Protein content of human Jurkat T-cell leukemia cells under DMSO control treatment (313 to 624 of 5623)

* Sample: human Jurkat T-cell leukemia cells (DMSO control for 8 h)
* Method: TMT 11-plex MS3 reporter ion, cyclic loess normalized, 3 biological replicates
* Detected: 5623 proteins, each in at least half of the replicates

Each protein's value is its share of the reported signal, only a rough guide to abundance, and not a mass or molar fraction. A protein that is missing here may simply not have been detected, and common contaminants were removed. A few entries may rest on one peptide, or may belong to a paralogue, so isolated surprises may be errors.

USP14 (Ubiquitin carboxyl-terminal hydrolase 14): 0.074%; RPL27A (Large ribosomal subunit protein uL15): 0.074%; MAP4 (Microtubule-associated protein 4): 0.074%; PAK2 (Serine/threonine-protein kinase PAK 2): 0.073%; SMC4 (Structural maintenance of chromosomes protein 4): 0.073%; PRMT1 (Protein arginine N-methyltransferase 1): 0.073%; MYBBP1A (Myb-binding protein 1A): 0.073%; CS (Citrate synthase, mitochondrial): 0.072%; ADAR (Double-stranded RNA-specific adenosine deaminase): 0.072%; GSPT1 (Eukaryotic peptide chain release factor GTP-binding subunit ERF3A): 0.071%; HADHA (Trifunctional enzyme subunit alpha, mitochondrial): 0.071%; RPS15A (Small ribosomal subunit protein uS8): 0.07%; RAB7A (Ras-related protein Rab-7a): 0.07%; ARHGDIA (Rho GDP-dissociation inhibitor 1): 0.07%; PRKCSH (Glucosidase 2 subunit beta): 0.07%; PSMC2 (26S proteasome regulatory subunit 7): 0.07%; MTPN (Myotrophin): 0.069%; ATP5F1C (ATP synthase F(1) complex subunit gamma, mitochondrial): 0.069%; RPL34 (Large ribosomal subunit protein eL34): 0.069%; CKAP5 (Cytoskeleton-associated protein 5): 0.069%; ATP1A1 (Sodium/potassium-transporting ATPase subunit alpha-1): 0.068%; EFTUD2 (116 kDa U5 small nuclear ribonucleoprotein component): 0.068%; SSRP1 (FACT complex subunit SSRP1): 0.068%; EIF2S3/EIF2S3B (Eukaryotic translation initiation factor 2 subunit 3): 0.068%; MARS1 (Methionine--tRNA ligase, cytoplasmic): 0.068%; EIF3C/EIF3CL (Eukaryotic translation initiation factor 3 subunit C): 0.067%; SARNP (SAP domain-containing ribonucleoprotein): 0.067%; SRRT (Serrate RNA effector molecule homolog): 0.066%; ST13/ST13P5/ST13P4 (Hsc70-interacting protein): 0.066%.
ACAT1 (Acetyl-CoA acetyltransferase, mitochondrial): 0.066%; EIF3I (Eukaryotic translation initiation factor 3 subunit I): 0.066%; PSMD1 (26S proteasome non-ATPase regulatory subunit 1): 0.066%; CAPRIN1 (Caprin-1): 0.066%; PSMD13 (26S proteasome non-ATPase regulatory subunit 13): 0.066%; TRIM28 (Transcription intermediary factor 1-beta): 0.066%; RPL15 (Large ribosomal subunit protein eL15): 0.065%; PNP (Purine nucleoside phosphorylase): 0.065%; LAP3 (Cytosol aminopeptidase): 0.065%; PRDX5 (Peroxiredoxin-5, mitochondrial): 0.065%; G6PD (Glucose-6-phosphate 1-dehydrogenase): 0.065%; PSMA5 (Proteasome subunit alpha type-5): 0.065%; EIF4G2 (Eukaryotic translation initiation factor 4 gamma 2): 0.064%; PSMD3 (26S proteasome non-ATPase regulatory subunit 3): 0.064%; UBE2I (SUMO-conjugating enzyme UBC9): 0.064%; DNAJA1 (DnaJ homolog subfamily A member 1): 0.064%; RPL5 (Large ribosomal subunit protein uL18): 0.064%; RCC2 (Protein RCC2): 0.064%; HMGB2 (High mobility group protein B2): 0.063%; YWHAG (14-3-3 protein gamma): 0.062%; SUB1 (Activated RNA polymerase II transcriptional coactivator p15): 0.062%; RPL10/RPL10L (Large ribosomal subunit protein uL16): 0.062%; RPL11 (Large ribosomal subunit protein uL5): 0.062%; RUVBL1 (RuvB-like 1): 0.061%; FUBP1 (Far upstream element-binding protein 1): 0.061%; RPL26 (Large ribosomal subunit protein uL24): 0.061%; PTMA (Prothymosin alpha): 0.061%; PSMA3 (Proteasome subunit alpha type-3): 0.061%; CLIC1 (Chloride intracellular channel protein 1): 0.061%.
SAFB (Scaffold attachment factor B1): 0.061%; PSMA4 (Proteasome subunit alpha type-4): 0.061%; YWHAB (14-3-3 protein beta/alpha): 0.06%; QARS1 (Glutamine--tRNA ligase): 0.06%; PHB2 (Prohibitin-2): 0.06%; XPO1 (Exportin-1): 0.06%; COPB2 (Coatomer subunit beta'): 0.06%; RANGAP1 (Ran GTPase-activating protein 1): 0.06%; TCOF1 (Treacle protein): 0.06%; MAP1A (Microtubule-associated protein 1A): 0.06%; HDGF (Hepatoma-derived growth factor): 0.059%; RPS24 (Small ribosomal subunit protein eS24): 0.059%; NUP93 (Nuclear pore complex protein Nup93): 0.059%; RPL29 (Large ribosomal subunit protein eL29): 0.059%; U2AF2 (Splicing factor U2AF 65 kDa subunit): 0.059%; NSUN2 (RNA cytosine C(5)-methyltransferase NSUN2): 0.058%; RPS20 (Small ribosomal subunit protein uS10): 0.058%; HSD17B4 (Peroxisomal multifunctional enzyme type 2): 0.058%; PTBP1 (Polypyrimidine tract-binding protein 1): 0.058%; SRRM2 (Serine/arginine repetitive matrix protein 2): 0.058%; ALYREF (THO complex subunit 4): 0.058%; PRDX6 (Peroxiredoxin-6): 0.058%; SEPTIN7 (Septin-7): 0.058%; DPYSL2 (Dihydropyrimidinase-related protein 2): 0.058%; TBCA (Tubulin-specific chaperone A): 0.058%; SLC25A3 (Solute carrier family 25 member 3): 0.057%; GRPEL1 (GrpE protein homolog 1, mitochondrial): 0.057%; HADH (Hydroxyacyl-coenzyme A dehydrogenase, mitochondrial): 0.057%; CAPZA1 (F-actin-capping protein subunit alpha-1): 0.057%.
UBE2N/UBE2NL (Ubiquitin-conjugating enzyme E2 N): 0.057%; RPA1 (Replication protein A 70 kDa DNA-binding subunit): 0.056%; G3BP1 (Ras GTPase-activating protein-binding protein 1): 0.056%; NAP1L4 (Nucleosome assembly protein 1-like 4): 0.056%; DDX46 (Probable ATP-dependent RNA helicase DDX46): 0.056%; ATP2A2 (Sarcoplasmic/endoplasmic reticulum calcium ATPase 2): 0.056%; RTRAF (RNA transcription, translation and transport factor protein): 0.056%; NAA15 (N-alpha-acetyltransferase 15, NatA auxiliary subunit): 0.056%; PSMD11 (26S proteasome non-ATPase regulatory subunit 11): 0.056%; FEN1 (Flap endonuclease 1): 0.056%; DOCK2 (Dedicator of cytokinesis protein 2): 0.056%; PSMC3 (26S proteasome regulatory subunit 6A): 0.056%; ARF4 (ADP-ribosylation factor 4): 0.055%; SNRPG/SNRPGP15 (Small nuclear ribonucleoprotein G): 0.055%; SNRPA (U1 small nuclear ribonucleoprotein A): 0.055%; AP2B1 (AP-2 complex subunit beta): 0.055%; ERH (Enhancer of rudimentary homolog): 0.055%; SKP1 (S-phase kinase-associated protein 1): 0.055%; BOLA2 (BolA-like protein 2): 0.054%; TPR (Nucleoprotein TPR): 0.054%; FABP5 (Fatty acid-binding protein 5): 0.054%; HNRNPL (Heterogeneous nuclear ribonucleoprotein L): 0.054%; RPL19 (Large ribosomal subunit protein eL19): 0.054%; PEBP1 (Phosphatidylethanolamine-binding protein 1): 0.054%; FARSB (Phenylalanine--tRNA ligase beta subunit): 0.054%; CHD4 (Chromodomain-helicase-DNA-binding protein 4): 0.054%; ESD (S-formylglutathione hydrolase): 0.054%; PCBP2 (Poly(rC)-binding protein 2): 0.053%; PHB1 (Prohibitin 1): 0.053%.
PRPS1 (Ribose-phosphate pyrophosphokinase 1): 0.053%; GFPT1 (Glutamine--fructose-6-phosphate aminotransferase [isomerizing] 1): 0.053%; SRSF5 (Serine/arginine-rich splicing factor 5): 0.053%; SUPT16H (FACT complex subunit SPT16): 0.053%; FBL (rRNA 2'-O-methyltransferase fibrillarin): 0.053%; PSIP1 (PC4 and SFRS1-interacting protein): 0.053%; PSMC4 (26S proteasome regulatory subunit 6B): 0.053%; PDIA6 (Protein disulfide-isomerase A6): 0.053%; RBM8A (RNA-binding protein 8A): 0.052%; SF3A3 (Splicing factor 3A subunit 3): 0.052%; FDPS (Farnesyl pyrophosphate synthase): 0.052%; SARS1 (Serine--tRNA ligase, cytoplasmic): 0.052%; PRDX3 (Thioredoxin-dependent peroxide reductase, mitochondrial): 0.052%; SEPTIN6 (Septin-6): 0.052%; C1QBP (Complement component 1 Q subcomponent-binding protein, mitochondrial): 0.052%; CAPZB (F-actin-capping protein subunit beta): 0.052%; NOP56 (Nucleolar protein 56): 0.052%; RPL22 (Large ribosomal subunit protein eL22): 0.051%; KPNA2 (Importin subunit alpha-1): 0.051%; PSMB7 (Proteasome subunit beta type-7): 0.051%; VAPA (Vesicle-associated membrane protein-associated protein A): 0.051%; ACIN1 (Apoptotic chromatin condensation inducer in the nucleus): 0.051%; BZW2 (eIF5-mimic protein 1): 0.051%; PTPRC (Receptor-type tyrosine-protein phosphatase C): 0.051%; VARS1 (Valine--tRNA ligase): 0.051%; ELAVL1 (ELAV-like protein 1): 0.051%; SRP14 (Signal recognition particle 14 kDa protein): 0.051%; RRM2 (Ribonucleoside-diphosphate reductase subunit M2): 0.051%; TPP2 (Tripeptidyl-peptidase 2): 0.051%.
ARCN1 (Coatomer subunit delta): 0.05%; HPRT1 (Hypoxanthine-guanine phosphoribosyltransferase): 0.05%; RPS14 (Small ribosomal subunit protein uS11): 0.05%; ACOT7 (Cytosolic acyl coenzyme A thioester hydrolase): 0.05%; SEPTIN2 (Septin-2): 0.05%; RHOA/RHOC (Transforming protein RhoA): 0.05%; DPP3 (Dipeptidyl peptidase 3): 0.05%; THRAP3 (Thyroid hormone receptor-associated protein 3): 0.05%; RBM12 (RNA-binding protein 12): 0.049%; RPL30 (Large ribosomal subunit protein eL30): 0.049%; CDK6 (Cyclin-dependent kinase 6): 0.049%; PSMC1 (26S proteasome regulatory subunit 4): 0.049%; ETF1 (Eukaryotic peptide chain release factor subunit 1): 0.049%; NCAPD2 (Condensin complex subunit 1): 0.049%; SRSF2 (Serine/arginine-rich splicing factor 2): 0.049%; PFAS (Phosphoribosylformylglycinamidine synthase): 0.048%; SMARCA5 (SWI/SNF-related matrix-associated actin-dependent regulator of chromatin subfamily A member 5): 0.048%; ATP5PO (ATP synthase peripheral stalk subunit OSCP, mitochondrial): 0.048%; KIF5B (Kinesin-1 heavy chain): 0.048%; HNRNPDL (Heterogeneous nuclear ribonucleoprotein D-like): 0.048%; TPM3 (Tropomyosin alpha-3 chain): 0.048%; HADHB (Trifunctional enzyme subunit beta, mitochondrial): 0.048%; SNRPB/SNRPN (Small nuclear ribonucleoprotein-associated proteins B and B'): 0.048%; API5 (Apoptosis inhibitor 5): 0.048%; CHORDC1 (Cysteine and histidine-rich domain-containing protein 1): 0.048%; HARS1 (Histidine--tRNA ligase, cytoplasmic): 0.048%; CTPS1 (CTP synthase 1): 0.047%; EIF3M (Eukaryotic translation initiation factor 3 subunit M): 0.047%; EIF2S2 (Eukaryotic translation initiation factor 2 subunit 2): 0.047%.
YWHAQ (14-3-3 protein theta): 0.047%; CDC42 (Cell division control protein 42 homolog): 0.047%; PPM1G (Protein phosphatase 1G): 0.047%; HCFC1 (Host cell factor 1): 0.047%; UPF1 (Regulator of nonsense transcripts 1): 0.047%; ACO2 (Aconitate hydratase, mitochondrial): 0.046%; NARS1 (Asparagine--tRNA ligase, cytoplasmic): 0.046%; CDC37 (Hsp90 co-chaperone Cdc37): 0.046%; NUDT21 (Cleavage and polyadenylation specificity factor subunit 5): 0.046%; RRM1 (Ribonucleoside-diphosphate reductase large subunit): 0.046%; NAP1L1 (Nucleosome assembly protein 1-like 1): 0.046%; EIF3J (Eukaryotic translation initiation factor 3 subunit J): 0.046%; UBE2V2 (Ubiquitin-conjugating enzyme E2 variant 2): 0.046%; RANBP2 (E3 SUMO-protein ligase RanBP2): 0.046%; RPL35 (Large ribosomal subunit protein uL29): 0.046%; PREP (Prolyl endopeptidase): 0.045%; RBCK1 (RanBP-type and C3HC4-type zinc finger-containing protein 1): 0.045%; GNAI2 (Guanine nucleotide-binding protein G(i) subunit alpha-2): 0.045%; HNRNPAB (Heterogeneous nuclear ribonucleoprotein A/B): 0.045%; H1-10 (Histone H1.10): 0.045%; APRT (Adenine phosphoribosyltransferase): 0.045%; RPL21 (Large ribosomal subunit protein eL21): 0.045%; NOP2 (28S rRNA (cytosine(4447)-C(5))-methyltransferase): 0.045%; DEK (Protein DEK): 0.045%; EIF2A (Eukaryotic translation initiation factor 2A): 0.044%; TSN (Translin): 0.044%; HNRNPH3 (Heterogeneous nuclear ribonucleoprotein H3): 0.044%; SRSF6 (Serine/arginine-rich splicing factor 6): 0.044%; KHDRBS1 (KH domain-containing, RNA-binding, signal transduction-associated protein 1): 0.044%.
AHSA1 (Activator of 90 kDa heat shock protein ATPase homolog 1): 0.044%; PDS5A (Sister chromatid cohesion protein PDS5 homolog A): 0.044%; PSMD6 (26S proteasome non-ATPase regulatory subunit 6): 0.044%; CSK (Tyrosine-protein kinase CSK): 0.044%; PRPF6 (Pre-mRNA-processing factor 6): 0.044%; DNAJC7 (DnaJ homolog subfamily C member 7): 0.043%; RBM14 (RNA-binding protein 14): 0.043%; CNDP2 (Cytosolic non-specific dipeptidase): 0.043%; AKR1B1 (Aldo-keto reductase family 1 member B1): 0.043%; DNAJA2 (DnaJ homolog subfamily A member 2): 0.043%; PSMB5 (Proteasome subunit beta type-5): 0.043%; DYNLL1 (Dynein light chain 1, cytoplasmic): 0.043%; PUF60 (Poly(U)-binding-splicing factor PUF60): 0.043%; PPID (Peptidyl-prolyl cis-trans isomerase D): 0.043%; RAP1GDS1 (Rap1 GTPase-GDP dissociation stimulator 1): 0.043%; COPB1 (Coatomer subunit beta): 0.043%; NUP210 (Nuclear pore membrane glycoprotein 210): 0.043%; LARP1 (La-related protein 1): 0.043%; MAPRE1 (Microtubule-associated protein RP/EB family member 1): 0.042%; BCAP31 (B-cell receptor-associated protein 31): 0.042%; SUGT1 (Protein SGT1 homolog): 0.042%; NSFL1C (NSFL1 cofactor p47): 0.042%; FERMT3 (Fermitin family homolog 3): 0.042%; IFI16 (Gamma-interferon-inducible protein 16): 0.042%; ALDH18A1 (Delta-1-pyrroline-5-carboxylate synthase): 0.042%; PSMA6 (Proteasome subunit alpha type-6): 0.042%; GLRX3 (Glutaredoxin-3): 0.042%; EIF3F (Eukaryotic translation initiation factor 3 subunit F): 0.042%; VRK1 (Serine/threonine-protein kinase VRK1): 0.042%.
USP7 (Ubiquitin carboxyl-terminal hydrolase 7): 0.042%; PGAM5 (Serine/threonine-protein phosphatase PGAM5, mitochondrial): 0.041%; STAM (Signal transducing adapter molecule 1): 0.041%; RAB6A/RAB6B (Ras-related protein Rab-6A): 0.041%; AIFM1 (Apoptosis-inducing factor 1, mitochondrial): 0.041%; MACROH2A1 (Core histone macro-H2A.1): 0.041%; ARF5 (ADP-ribosylation factor 5): 0.041%; SCP2 (Sterol carrier protein 2): 0.041%; OXCT1 (Succinyl-CoA:3-ketoacid coenzyme A transferase 1, mitochondrial): 0.041%; EIF3G (Eukaryotic translation initiation factor 3 subunit G): 0.041%; SAR1A (Small COPII coat GTPase SAR1A): 0.041%; CYCS (Cytochrome c): 0.041%; EIF3H (Eukaryotic translation initiation factor 3 subunit H): 0.041%; CAPG (Macrophage-capping protein): 0.041%; UQCRC2 (Cytochrome b-c1 complex subunit 2, mitochondrial): 0.041%; DNAJB1 (DnaJ homolog subfamily B member 1): 0.041%; CCAR2 (Cell cycle and apoptosis regulator protein 2): 0.04%; CYRIB (CYFIP-related Rac1 interactor B): 0.04%; UBE2L3/UBE2L5 (Ubiquitin-conjugating enzyme E2 L3): 0.04%; NAA50 (N-alpha-acetyltransferase 50): 0.04%; MTA2 (Metastasis-associated protein MTA2): 0.04%; YWHAH (14-3-3 protein eta): 0.04%; HMGA1 (High mobility group protein HMG-I/HMG-Y): 0.04%; CDC5L (Cell division cycle 5-like protein): 0.04%; SNRNP70 (U1 small nuclear ribonucleoprotein 70 kDa): 0.04%; PRMT5 (Protein arginine N-methyltransferase 5): 0.04%; ARF1/ARF3 (ADP-ribosylation factor 1): 0.04%; EIF4B (Eukaryotic translation initiation factor 4B): 0.04%; PDS5B (Sister chromatid cohesion protein PDS5 homolog B): 0.04%.
ATAD3A (ATPase family AAA domain-containing protein 3A): 0.039%; KTN1 (Kinectin): 0.039%; GTPBP4 (GTP-binding protein 4): 0.039%; CSNK2A1/CSNK2A3 (Casein kinase II subunit alpha): 0.039%; SRSF7 (Serine/arginine-rich splicing factor 7): 0.039%; PGM2 (Phosphopentomutase): 0.039%; PSME3 (Proteasome activator complex subunit 3): 0.039%; ATP5PD (ATP synthase peripheral stalk subunit d, mitochondrial): 0.039%; ARPC2 (Actin-related protein 2/3 complex subunit 2): 0.039%; PSMB1 (Proteasome subunit beta type-1): 0.039%; DBN1 (Drebrin): 0.039%; PDCD5 (Programmed cell death protein 5): 0.038%; PSME2 (Proteasome activator complex subunit 2): 0.038%; PSMD12 (26S proteasome non-ATPase regulatory subunit 12): 0.038%; SMARCC1 (SWI/SNF complex subunit SMARCC1): 0.038%; MYL12A/MYL12B/MYL9 (Myosin regulatory light chain 12A): 0.038%; PSMC6 (26S proteasome regulatory subunit 10B): 0.038%; DDX24 (ATP-dependent RNA helicase DDX24): 0.038%; SACM1L (Phosphatidylinositol-3-phosphatase SAC1): 0.038%; RAD23B (UV excision repair protein RAD23 homolog B): 0.038%; OXSR1 (Serine/threonine-protein kinase OSR1): 0.038%; DDX18 (ATP-dependent RNA helicase DDX18): 0.037%; DLD (Dihydrolipoyl dehydrogenase, mitochondrial): 0.037%; RPN2 (Dolichyl-diphosphooligosaccharide--protein glycosyltransferase subunit 2): 0.037%; CALM3/CALM2/CALM1 (Calmodulin-3): 0.037%; HSD17B10 (3-hydroxyacyl-CoA dehydrogenase type-2): 0.037%; CARS1 (Cysteine--tRNA ligase, cytoplasmic): 0.037%; CORO1C (Coronin-1C): 0.037%; IGF2BP1 (Insulin-like growth factor 2 mRNA-binding protein 1): 0.037%.
LUC7L3 (Luc7-like protein 3): 0.037%; EIF3E (Eukaryotic translation initiation factor 3 subunit E): 0.037%; FDFT1 (Squalene synthase): 0.036%; ATP5PB (ATP synthase peripheral stalk subunit b, mitochondrial): 0.036%; PITPNB (Phosphatidylinositol transfer protein beta isoform): 0.036%; SNRPE (Small nuclear ribonucleoprotein E): 0.036%; GTF2I (General transcription factor II-I): 0.036%; PGM1 (Phosphoglucomutase-1): 0.036%; SRP72 (Signal recognition particle subunit SRP72): 0.036%; COX4I1 (Cytochrome c oxidase subunit 4 isoform 1, mitochondrial): 0.036%; XPNPEP1 (Xaa-Pro aminopeptidase 1): 0.036%; RAB10 (Ras-related protein Rab-10): 0.036%; SRP54 (Signal recognition particle subunit SRP54): 0.036%; PFDN5 (Prefoldin subunit 5): 0.036%; TPD52 (Tumor protein D52): 0.036%; LMNB2 (Lamin-B2): 0.036%; CALU (Calumenin): 0.036%; BCLAF1 (Bcl-2-associated transcription factor 1): 0.036%; COX5B (Cytochrome c oxidase subunit 5B, mitochondrial): 0.035%; EPB41L2 (Band 4.1-like protein 2): 0.035%; OLA1 (Obg-like ATPase 1): 0.035%; SRP68 (Signal recognition particle subunit SRP68): 0.035%.